# cheB, Protein-glutamate methylesterase/protein-glutamine glutaminase, Bacillus subtilis

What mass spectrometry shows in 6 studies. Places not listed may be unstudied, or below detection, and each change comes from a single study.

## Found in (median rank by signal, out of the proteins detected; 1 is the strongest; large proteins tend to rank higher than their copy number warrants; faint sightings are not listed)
* cultured cells  no. 890 of 1700 (5 studies, 610 to 1100)
* pellicle biofilm  no. 1100 of 2500 (1 study)

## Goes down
* Bacillus subtilis PY79 cells with stop codons in rsbRA and rsbS and deletion of other stressosome components vs Bacillus subtilis PY79 wild-type cells; rsbRA and rsbS stop codons with other stressosome component deletions vs wild type, untreated: 1.7× (n=3)
* Bacillus subtilis 168 cells grown in LB; ymcA deletion vs wild type, late exponential phase: 1.7× (n=4)
* pellicle biofilm of Bacillus subtilis NCIB 3610; 20 h vs 8 h of biofilm growth: 4× (n=3)
* pellicle biofilm of Bacillus subtilis NCIB 3610; 32 h vs 8 h of biofilm growth: 5× (n=3)